## Bos taurus GTF2F1, General transcription factor IIF subunit 1 [Q5EA53]

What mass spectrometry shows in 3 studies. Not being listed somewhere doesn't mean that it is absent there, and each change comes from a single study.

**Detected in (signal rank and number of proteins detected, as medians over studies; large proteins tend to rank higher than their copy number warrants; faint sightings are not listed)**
MDBK cells [rank 1100 of 3100 (1 study)]
MDBK cells (Bos taurus with Caprine alphaherpesvirus 1) [rank 1100 of 3100 (1 study)]
myoblasts [rank 2100 of 4800 (1 study)]
testis [rank 3000 of 4400 (1 study)]

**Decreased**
conventional differentiation medium vs undifferentiated myoblasts in myoblast medium — primary bovine myoblast lines derived from skeletal muscle and expanded in culture — 1.5x (n=2)